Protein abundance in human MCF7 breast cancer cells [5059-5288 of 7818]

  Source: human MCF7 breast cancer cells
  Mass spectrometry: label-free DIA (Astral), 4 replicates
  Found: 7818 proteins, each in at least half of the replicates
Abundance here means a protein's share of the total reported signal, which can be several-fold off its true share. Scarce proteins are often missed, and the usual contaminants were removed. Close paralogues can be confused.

| Gene | Accession | Name | Abundance (ppm) | Detected in |
| --- | --- | --- | --- | --- |
| LEPROTL1 | O95214 | Leptin receptor overlapping transcript-like 1 | 10 | 4/4 |
| TOE1 | Q96GM8 | Target of EGR1 protein 1 | 10 | 4/4 |
| POLR1F | Q3B726 | DNA-directed RNA polymerase I subunit RPA43 | 10 | 4/4 |
| CARS2 | Q9HA77 | Probable cysteine--tRNA ligase, mitochondrial | 10 | 4/4 |
| SIRT6 | Q8N6T7 | NAD-dependent protein deacylase sirtuin-6 | 10 | 4/4 |
| TOP3B | O95985 | DNA topoisomerase 3-beta-1 | 10 | 4/4 |
| NFKBIB | Q15653 | NF-kappa-B inhibitor beta | 10 | 4/4 |
| TBX2 | Q13207 | T-box transcription factor TBX2 | 10 | 4/4 |
| ZWINT | O95229 | Outer kinetochore KNL1 complex subunit ZWINT | 10 | 4/4 |
| FBH1 | Q8NFZ0 | F-box DNA helicase 1 | 10 | 4/4 |
| WDR89 | Q96FK6 | WD repeat-containing protein 89 | 10 | 4/4 |
| EP400 | Q96L91 | E1A-binding protein p400 | 10 | 4/4 |
| TC2N | Q8N9U0 | Tandem C2 domains nuclear protein | 10 | 4/4 |
| NFATC2 | Q13469 | Nuclear factor of activated T-cells, cytoplasmic 2 | 10 | 4/4 |
| GIT2 | Q14161 | ARF GTPase-activating protein GIT2 | 10 | 4/4 |
| EPHB4 | P54760 | Ephrin type-B receptor 4 | 9.9 | 4/4 |
| BCL2L13 | Q9BXK5 | Bcl-2-like protein 13 | 9.9 | 4/4 |
| BCOR | Q6W2J9 | BCL-6 corepressor | 9.9 | 4/4 |
| OR1L8 | Q8NGR8 | Olfactory receptor 1L8 | 9.9 | 2/4 |
| RRP36 | Q96EU6 | Ribosomal RNA processing protein 36 homolog | 9.9 | 4/4 |
| USP3 | Q9Y6I4 | Ubiquitin carboxyl-terminal hydrolase 3 | 9.9 | 4/4 |
| TRAF6 | Q9Y4K3 | TNF receptor-associated factor 6 | 9.9 | 4/4 |
| TRIO | O75962 | Triple functional domain protein | 9.9 | 4/4 |
| SORBS3 | O60504 | Vinexin | 9.9 | 4/4 |
| LRRC8A | Q8IWT6 | Volume-regulated anion channel subunit LRRC8A | 9.9 | 4/4 |
| RUFY2 | Q8WXA3 | RUN and FYVE domain-containing protein 2 | 9.9 | 4/4 |
| EIF4EBP1 | Q13541 | Eukaryotic translation initiation factor 4E-binding protein 1 | 9.8 | 3/4 |
| APP | P05067 | Amyloid-beta precursor protein | 9.8 | 4/4 |
| SLC25A17 | O43808 | Peroxisomal membrane protein PMP34 | 9.8 | 4/4 |
| SUZ12 | Q15022 | Polycomb protein SUZ12 | 9.8 | 4/4 |
| ATG3 | Q9NT62 | Ubiquitin-like-conjugating enzyme ATG3 | 9.8 | 4/4 |
| DTX2 | Q86UW9 | Probable E3 ubiquitin-protein ligase DTX2 | 9.8 | 4/4 |
| PAXIP1 | Q6ZW49 | PAX-interacting protein 1 | 9.8 | 4/4 |
| NMT2 | O60551 | Glycylpeptide N-tetradecanoyltransferase 2 | 9.8 | 4/4 |
| MBNL1 | Q9NR56 | Muscleblind-like protein 1 | 9.8 | 4/4 |
| DCAF8 | Q5TAQ9 | DDB1- and CUL4-associated factor 8 | 9.8 | 4/4 |
| ISCA1 | Q9BUE6 | Iron-sulfur cluster assembly 1 homolog, mitochondrial | 9.8 | 4/4 |
| MUL1 | Q969V5 | Mitochondrial ubiquitin ligase activator of NFKB 1 | 9.8 | 4/4 |
| ABCB10 | Q9NRK6 | ATP-binding cassette sub-family B member 10, mitochondrial | 9.8 | 4/4 |
| FTSJ1 | Q9UET6 | tRNA (cytidine(32)/guanosine(34)-2'-O)-methyltransferase | 9.8 | 4/4 |
| TYSND1 | Q2T9J0 | Peroxisomal leader peptide-processing protease | 9.8 | 4/4 |
| KLHL11 | Q9NVR0 | Kelch-like protein 11 | 9.8 | 4/4 |
| RAB31 | Q13636 | Ras-related protein Rab-31 | 9.7 | 4/4 |
| CHURC1 | Q8WUH1 | Protein Churchill | 9.7 | 4/4 |
| MTMR9 | Q96QG7 | Myotubularin-related protein 9 | 9.7 | 4/4 |
| IMPACT | Q9P2X3 | Protein IMPACT | 9.7 | 4/4 |
| HMGCR | P04035 | 3-hydroxy-3-methylglutaryl-coenzyme A reductase | 9.7 | 3/4 |
| IFT74 | Q96LB3 | Intraflagellar transport protein 74 homolog | 9.7 | 4/4 |
| FCHSD1 | Q86WN1 | F-BAR and double SH3 domains protein 1 | 9.7 | 4/4 |
| CEP350 | Q5VT06 | Centrosome-associated protein 350 | 9.7 | 4/4 |
| TPRKB | Q9Y3C4 | EKC/KEOPS complex subunit TPRKB | 9.7 | 4/4 |
| BRAP | Q7Z569 | BRCA1-associated protein | 9.7 | 4/4 |
| TBC1D2 | Q9BYX2 | TBC1 domain family member 2A | 9.7 | 4/4 |
| OGFOD3 | Q6PK18 | 2-oxoglutarate and iron-dependent oxygenase domain-containing protein 3 | 9.7 | 4/4 |
| ITPR2 | Q14571 | Inositol 1,4,5-trisphosphate-gated calcium channel ITPR2 | 9.7 | 4/4 |
| TRIM27 | P14373 | Zinc finger protein RFP | 9.7 | 4/4 |
| NAT1 | P18440 | Arylamine N-acetyltransferase 1 | 9.7 | 4/4 |
| TMEM35B | Q8NCS4 | Transmembrane protein 35B | 9.7 | 4/4 |
| TMEM161A | Q9NX61 | Transmembrane protein 161A | 9.7 | 4/4 |
| ARHGEF18 | Q6ZSZ5 | Rho guanine nucleotide exchange factor 18 | 9.7 | 4/4 |
| NKAP | Q8N5F7 | NF-kappa-B-activating protein | 9.7 | 4/4 |
| CDC20 | Q12834 | Cell division cycle protein 20 homolog | 9.6 | 4/4 |
| OBSCN | Q5VST9 | Obscurin | 9.6 | 2/4 |
| MYO9B | Q13459 | Unconventional myosin-IXb | 9.6 | 4/4 |
| WIPF2 | Q8TF74 | WAS/WASL-interacting protein family member 2 | 9.6 | 4/4 |
| GON7 | Q9BXV9 | EKC/KEOPS complex subunit GON7 | 9.6 | 4/4 |
| FN3K | Q9H479 | Fructosamine-3-kinase | 9.6 | 4/4 |
| PEX5 | P50542 | Peroxisomal targeting signal 1 receptor | 9.6 | 4/4 |
| TXNIP | Q9H3M7 | Thioredoxin-interacting protein | 9.6 | 4/4 |
| BIN3 | Q9NQY0 | Bridging integrator 3 | 9.6 | 4/4 |
| AKTIP | Q9H8T0 | AKT-interacting protein | 9.6 | 4/4 |
| PRMT7 | Q9NVM4 | Protein arginine N-methyltransferase 7 | 9.6 | 4/4 |
| TOPBP1 | Q92547 | DNA topoisomerase 2-binding protein 1 | 9.6 | 4/4 |
| DGKE | P52429 | Diacylglycerol kinase epsilon | 9.5 | 4/4 |
| TOR2A | Q5JU69 | Torsin-2A | 9.5 | 4/4 |
| ALG10/ALG10B | Q5BKT4 | Dol-P-Glc:Glc(2)Man(9)GlcNAc(2)-PP-Dol alpha-1,2-glucosyltransferase | 9.5 | 4/4 |
| TBC1D17 | Q9HA65 | TBC1 domain family member 17 | 9.5 | 4/4 |
| MAP3K4 | Q9Y6R4 | Mitogen-activated protein kinase kinase kinase 4 | 9.5 | 4/4 |
| ST3GAL1 | Q11201 | CMP-N-acetylneuraminate-beta-galactosamide-alpha-2,3-sialyltransferase 1 | 9.5 | 4/4 |
| SMG5 | Q9UPR3 | Nonsense-mediated mRNA decay factor SMG5 | 9.5 | 4/4 |
| PRKD2 | Q9BZL6 | Serine/threonine-protein kinase D2 | 9.5 | 4/4 |
| CCDC127 | Q96BQ5 | Coiled-coil domain-containing protein 127 | 9.5 | 4/4 |
| CROT | Q9UKG9 | Peroxisomal carnitine O-octanoyltransferase | 9.5 | 4/4 |
| POLR3E | Q9NVU0 | DNA-directed RNA polymerase III subunit RPC5 | 9.5 | 4/4 |
| DPY19L1 | Q2PZI1 | Protein C-mannosyl-transferase DPY19L1 | 9.5 | 4/4 |
| COQ3 | Q9NZJ6 | Ubiquinone biosynthesis O-methyltransferase, mitochondrial | 9.5 | 4/4 |
| APH1A | Q96BI3 | Gamma-secretase subunit APH-1A | 9.5 | 4/4 |
| SMAD4 | Q13485 | Mothers against decapentaplegic homolog 4 | 9.5 | 4/4 |
| RABIF | P47224 | Guanine nucleotide exchange factor MSS4 | 9.5 | 4/4 |
| RBFOX2 | O43251 | RNA binding protein fox-1 homolog 2 | 9.5 | 4/4 |
| ARL2BP | Q9Y2Y0 | ADP-ribosylation factor-like protein 2-binding protein | 9.4 | 4/4 |
| KCNK1 | O00180 | Potassium channel subfamily K member 1 | 9.4 | 4/4 |
| WDR59 | Q6PJI9 | GATOR2 complex protein WDR59 | 9.4 | 4/4 |
| JAK1 | P23458 | Tyrosine-protein kinase JAK1 | 9.4 | 4/4 |
| PUSL1 | Q8N0Z8 | tRNA pseudouridine synthase-like 1 | 9.4 | 4/4 |
| DHX32 | Q7L7V1 | Putative pre-mRNA-splicing factor ATP-dependent RNA helicase DHX32 | 9.4 | 4/4 |
| ZDHHC20 | Q5W0Z9 | Palmitoyltransferase ZDHHC20 | 9.4 | 4/4 |
| ARHGEF5 | Q12774 | Rho guanine nucleotide exchange factor 5 | 9.4 | 4/4 |
| KIF3B | O15066 | Kinesin-like protein KIF3B | 9.4 | 4/4 |
| RPS6KA4 | O75676 | Ribosomal protein S6 kinase alpha-4 | 9.4 | 4/4 |
| AP4B1 | Q9Y6B7 | AP-4 complex subunit beta-1 | 9.4 | 4/4 |
| DVL2 | O14641 | Segment polarity protein dishevelled homolog DVL-2 | 9.4 | 4/4 |
| TRIM41 | Q8WV44 | E3 ubiquitin-protein ligase TRIM41 | 9.4 | 4/4 |
| POGLUT3 | Q7Z4H8 | Protein O-glucosyltransferase 3 | 9.3 | 4/4 |
| ARFRP1 | Q13795 | ADP-ribosylation factor-related protein 1 | 9.3 | 4/4 |
| NF2 | P35240 | Merlin | 9.3 | 4/4 |
| ECT2 | Q9H8V3 | Protein ECT2 | 9.3 | 4/4 |
| BCKDHB | P21953 | 2-oxoisovalerate dehydrogenase subunit beta, mitochondrial | 9.3 | 4/4 |
| GLUD2 | P49448 | Glutamate dehydrogenase 2, mitochondrial | 9.3 | 4/4 |
| NECTIN1 | Q15223 | Nectin-1 | 9.3 | 4/4 |
| TRAPPC2/TRAPPC2B | P0DI81 | Trafficking protein particle complex subunit 2 | 9.3 | 4/4 |
| GATC | O43716 | Glutamyl-tRNA(Gln) amidotransferase subunit C, mitochondrial | 9.3 | 4/4 |
| CHD6 | Q8TD26 | Chromodomain-helicase-DNA-binding protein 6 | 9.3 | 4/4 |
| NDE1 | Q9NXR1 | Nuclear distribution protein nudE homolog 1 | 9.3 | 4/4 |
| TIMP1 | P01033 | Metalloproteinase inhibitor 1 | 9.3 | 4/4 |
| LDAH | Q9H6V9 | Lipid droplet-associated hydrolase | 9.3 | 4/4 |
| CLEC16A | Q2KHT3 | Protein CLEC16A | 9.3 | 4/4 |
| ZKSCAN1 | P17029 | Zinc finger protein with KRAB and SCAN domains 1 | 9.3 | 4/4 |
| SPINT1 | O43278 | Kunitz-type protease inhibitor 1 | 9.3 | 4/4 |
| RNF220 | Q5VTB9 | E3 ubiquitin-protein ligase RNF220 | 9.3 | 4/4 |
| CMC4 | P56277 | Cx9C motif-containing protein 4 | 9.3 | 4/4 |
| AKR1B10 | O60218 | Aldo-keto reductase family 1 member B10 | 9.2 | 4/4 |
| ARNT | P27540 | Aryl hydrocarbon receptor nuclear translocator | 9.2 | 4/4 |
| VPS26C | O14972 | Vacuolar protein sorting-associated protein 26C | 9.2 | 4/4 |
| HAUS3 | Q68CZ6 | HAUS augmin-like complex subunit 3 | 9.2 | 4/4 |
| UBL3 | O95164 | Ubiquitin-like protein 3 | 9.2 | 4/4 |
| PEDS1 | A5PLL7 | Plasmanylethanolamine desaturase 1 | 9.2 | 4/4 |
| TBC1D9 | Q6ZT07 | TBC1 domain family member 9 | 9.2 | 4/4 |
| MCRIP2 | Q9BUT9 | MAPK regulated corepressor interacting protein 2 | 9.2 | 4/4 |
| TIMM23 | O14925 | Mitochondrial import inner membrane translocase subunit Tim23 | 9.2 | 4/4 |
| CRTC2 | Q53ET0 | CREB-regulated transcription coactivator 2 | 9.2 | 4/4 |
| Mgu | P10746 | Uroporphyrinogen-III synthase | 9.2 | 4/4 |
| SCLY | Q96I15 | Selenocysteine lyase | 9.2 | 4/4 |
| ZFP36L1 | Q07352 | mRNA decay activator protein ZFP36L1 | 9.2 | 4/4 |
| MED19 | A0JLT2 | Mediator of RNA polymerase II transcription subunit 19 | 9.2 | 4/4 |
| GNPDA2 | Q8TDQ7 | Glucosamine-6-phosphate deaminase 2 | 9.2 | 4/4 |
| RAB3IP | Q96QF0 | Rab-3A-interacting protein | 9.2 | 4/4 |
| ARMCX1 | Q9P291 | Armadillo repeat-containing X-linked protein 1 | 9.1 | 4/4 |
| ELK4 | P28324 | ETS domain-containing protein Elk-4 | 9.1 | 2/4 |
| GMFG | O60234 | Glia maturation factor gamma | 9.1 | 3/4 |
| ZWILCH | Q9H900 | Protein zwilch homolog | 9.1 | 4/4 |
| KCTD10 | Q9H3F6 | BTB/POZ domain-containing adapter for CUL3-mediated RhoA degradation protein 3 | 9.1 | 4/4 |
| JMJD6 | Q6NYC1 | Bifunctional arginine demethylase and lysyl-hydroxylase JMJD6 | 9.1 | 4/4 |
| SPAG1 | Q07617 | Sperm-associated antigen 1 | 9.1 | 4/4 |
| AP3S2 | P59780 | AP-3 complex subunit sigma-2 | 9.1 | 4/4 |
| MTO1 | Q9Y2Z2 | 5-taurinomethyluridine-[tRNA] synthase subunit MTO1, mitochondrial | 9.1 | 4/4 |
| PSEN1 | P49768 | Presenilin-1 | 9.1 | 4/4 |
| CDK10 | Q15131 | Cyclin-dependent kinase 10 | 9.1 | 2/4 |
| REPIN1 | Q9BWE0 | DNA-binding protein REPIN1 | 9.1 | 4/4 |
| SH3YL1 | Q96HL8 | SH3 domain-containing YSC84-like protein 1 | 9.1 | 4/4 |
| GRAMD4 | Q6IC98 | GRAM domain-containing protein 4 | 9.1 | 4/4 |
| ASB15 | Q8WXK1 | Ankyrin repeat and SOCS box protein 15 | 9.1 | 3/4 |
| SPRYD7 | Q5W111 | SPRY domain-containing protein 7 | 9.1 | 4/4 |
| DYNC2I2 | Q96EX3 | Cytoplasmic dynein 2 intermediate chain 2 | 9 | 4/4 |
| KAT8 | Q9H7Z6 | Histone acetyltransferase KAT8 | 9 | 4/4 |
| TASOR2 | Q5VWN6 | Protein TASOR 2 | 9 | 4/4 |
| PARP12 | Q9H0J9 | Protein mono-ADP-ribosyltransferase PARP12 | 9 | 4/4 |
| P2RX4 | Q99571 | P2X purinoceptor 4 | 9 | 4/4 |
| SMARCAL1 | Q9NZC9 | SWI/SNF-related matrix-associated actin-dependent regulator of chromatin subfamily A-like protein 1 | 9 | 4/4 |
| PIMREG | Q9BSJ6 | Protein PIMREG | 9 | 4/4 |
| DDX28 | Q9NUL7 | Probable ATP-dependent RNA helicase DDX28 | 9 | 4/4 |
| PRPF38B | Q5VTL8 | Pre-mRNA-splicing factor 38B | 9 | 4/4 |
| TUBGCP6 | Q96RT7 | Gamma-tubulin complex component 6 | 9 | 4/4 |
| BLOC1S6 | Q9UL45 | Biogenesis of lysosome-related organelles complex 1 subunit 6 | 9 | 4/4 |
| ZNHIT3 | Q15649 | Zinc finger HIT domain-containing protein 3 | 9 | 4/4 |
| RASAL1 | O95294 | RasGAP-activating-like protein 1 | 9 | 4/4 |
| STARD13 | Q9Y3M8 | StAR-related lipid transfer protein 13 | 9 | 4/4 |
| CYP4F11 | Q9HBI6 | Cytochrome P450 4F11 | 9 | 3/4 |
| FAM98C | Q17RN3 | Protein FAM98C | 9 | 4/4 |
| PPP1R12C | Q9BZL4 | Protein phosphatase 1 regulatory subunit 12C | 8.9 | 4/4 |
| GLRX2 | Q9NS18 | Glutaredoxin-2, mitochondrial | 8.9 | 4/4 |
| DNAJC30 | Q96LL9 | DnaJ homolog subfamily C member 30, mitochondrial | 8.9 | 4/4 |
| ZFYVE26 | Q68DK2 | Zinc finger FYVE domain-containing protein 26 | 8.9 | 4/4 |
| PIP5K1A/PIPSL | Q99755 | Phosphatidylinositol 4-phosphate 5-kinase type-1 alpha | 8.9 | 4/4 |
| ANKZF1 | Q9H8Y5 | tRNA endonuclease ANKZF1 | 8.9 | 4/4 |
| MAP4K4 | O95819 | Mitogen-activated protein kinase kinase kinase kinase 4 | 8.9 | 4/4 |
| DNAJC21 | Q5F1R6 | DnaJ homolog subfamily C member 21 | 8.9 | 4/4 |
| QSER1 | Q2KHR3 | Glutamine and serine-rich protein 1 | 8.9 | 4/4 |
| ACTR8 | Q9H981 | Actin-related protein 8 | 8.9 | 4/4 |
| MAU2 | Q9Y6X3 | MAU2 chromatid cohesion factor homolog | 8.9 | 4/4 |
| CREBBP | Q92793 | CREB-binding protein | 8.9 | 4/4 |
| MROH1 | Q8NDA8 | Maestro heat-like repeat-containing protein family member 1 | 8.9 | 4/4 |
| SCML2 | Q9UQR0 | Sex comb on midleg-like protein 2 | 8.9 | 4/4 |
| GDAP2 | Q9NXN4 | Ganglioside-induced differentiation-associated protein 2 | 8.9 | 4/4 |
| PHC2 | Q8IXK0 | Polyhomeotic-like protein 2 | 8.9 | 3/4 |
| TTK | P33981 | Dual specificity protein kinase TTK | 8.9 | 4/4 |
| ZHX3 | Q9H4I2 | Zinc fingers and homeoboxes protein 3 | 8.9 | 4/4 |
| MPDZ | O75970 | Multiple PDZ domain protein | 8.9 | 4/4 |
| JADE2 | Q9NQC1 | E3 ubiquitin-protein ligase Jade-2 | 8.9 | 4/4 |
| ACBD6 | Q9BR61 | Acyl-CoA-binding domain-containing protein 6 | 8.8 | 4/4 |
| BRD1 | O95696 | Bromodomain-containing protein 1 | 8.8 | 4/4 |
| TDRD7 | Q8NHU6 | Tudor domain-containing protein 7 | 8.8 | 4/4 |
| SH3BP1/BARGIN | Q9Y3L3 | SH3 domain-binding protein 1 | 8.8 | 4/4 |
| RXRB | P28702 | Retinoic acid receptor RXR-beta | 8.8 | 4/4 |
| USF2 | Q15853 | Upstream stimulatory factor 2 | 8.8 | 3/4 |
| WDR83 | Q9BRX9 | WD repeat domain-containing protein 83 | 8.8 | 4/4 |
| REL | Q04864 | Proto-oncogene c-Rel | 8.8 | 4/4 |
| PTPRA | P18433 | Receptor-type tyrosine-protein phosphatase alpha | 8.8 | 4/4 |
| MRPL43 | Q8N983 | Large ribosomal subunit protein mL43 | 8.8 | 3/4 |
| FAM89B | Q8N5H3 | Leucine repeat adapter protein 25 | 8.8 | 3/4 |
| BLTP2 | Q14667 | Bridge-like lipid transfer protein family member 2 | 8.8 | 4/4 |
| TMEM106B | Q9NUM4 | Transmembrane protein 106B | 8.8 | 4/4 |
| GLCE | O94923 | D-glucuronyl C5-epimerase | 8.8 | 4/4 |
| CASP8 | Q14790 | Caspase-8 | 8.8 | 4/4 |
| TRAPPC9 | Q96Q05 | Trafficking protein particle complex subunit 9 | 8.8 | 4/4 |
| KIF20B | Q96Q89 | Kinesin-like protein KIF20B | 8.8 | 4/4 |
| MACROD2 | A1Z1Q3 | ADP-ribose glycohydrolase MACROD2 | 8.7 | 4/4 |
| FARP1 | Q9Y4F1 | FERM, ARHGEF and pleckstrin domain-containing protein 1 | 8.7 | 4/4 |
| PPP2R2D | Q66LE6 | Serine/threonine-protein phosphatase 2A 55 kDa regulatory subunit B delta isoform | 8.7 | 4/4 |
| TOR3A | Q9H497 | Torsin-3A | 8.7 | 4/4 |
| NFYA | P23511 | Nuclear transcription factor Y subunit alpha | 8.7 | 4/4 |
| CRYBG3 | Q68DQ2 | Very large A-kinase anchor protein | 8.7 | 4/4 |
| POLR2M | P0CAP2 | DNA-directed RNA polymerase II subunit GRINL1A | 8.7 | 4/4 |
| TLK1 | Q9UKI8 | Serine/threonine-protein kinase tousled-like 1 | 8.7 | 4/4 |
| RFTN1 | Q14699 | Raftlin | 8.7 | 4/4 |
| PINX1 | Q96BK5 | PIN2/TERF1-interacting telomerase inhibitor 1 | 8.7 | 4/4 |
| RSRC2 | Q7L4I2 | Arginine/serine-rich coiled-coil protein 2 | 8.7 | 4/4 |
| CUX2 | O14529 | Homeobox protein cut-like 2 | 8.7 | 2/4 |
| INPP5F | Q9Y2H2 | Phosphatidylinositide phosphatase SAC2 | 8.7 | 4/4 |
| ZC3H3 | Q8IXZ2 | Zinc finger CCCH domain-containing protein 3 | 8.7 | 4/4 |
| INO80E | Q8NBZ0 | INO80 complex subunit E | 8.7 | 4/4 |
| ZBTB7A | O95365 | Zinc finger and BTB domain-containing protein 7A | 8.7 | 4/4 |
| C1orf50 | Q9BV19 | Uncharacterized protein C1orf50 | 8.7 | 4/4 |
| FLCN | Q8NFG4 | Folliculin | 8.6 | 4/4 |
| MICOS13 | Q5XKP0 | MICOS complex subunit MIC13 | 8.6 | 3/4 |
| INPP5A | Q14642 | Inositol polyphosphate-5-phosphatase A | 8.6 | 4/4 |
| RET | P07949 | Proto-oncogene tyrosine-protein kinase receptor Ret | 8.6 | 4/4 |
| APOBEC3B/APOBEC3A | Q9UH17 | DNA dC->dU-editing enzyme APOBEC-3B | 8.6 | 4/4 |
| GMNN | O75496 | Geminin | 8.6 | 4/4 |
| ATXN1 | P54253 | Ataxin-1 | 8.6 | 4/4 |